Title: Homo sapiens OAZ2 – Ornithine decarboxylase antizyme 2

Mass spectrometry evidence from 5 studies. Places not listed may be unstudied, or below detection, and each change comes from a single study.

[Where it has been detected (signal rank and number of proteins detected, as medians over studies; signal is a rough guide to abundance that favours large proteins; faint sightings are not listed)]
* breast [#5000 of 7300 (1 study)]

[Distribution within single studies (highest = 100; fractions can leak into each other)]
* Kasumi-2 cells 100, Jurkat cells 65, Kasumi-9 cells 62, SEM cells 60, down to COG-LL-394h cells 15

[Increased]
* gefitinib (48 h) vs untreated, both with control siRNA [human A431 epidermoid carcinoma cells]: 1.4× (n=3)

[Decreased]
* ancestral SARS-CoV-2 (7 days) vs UV-inactivated ancestral virus [human Calu-3 lung adenocarcinoma cells]: 1.4× (n=3)
* IFN-γ (24 h) vs no IFN-γ, both with PTP4A1 siRNA [human NCI-H1944 lung adenocarcinoma cells]: 1.4× (n=3)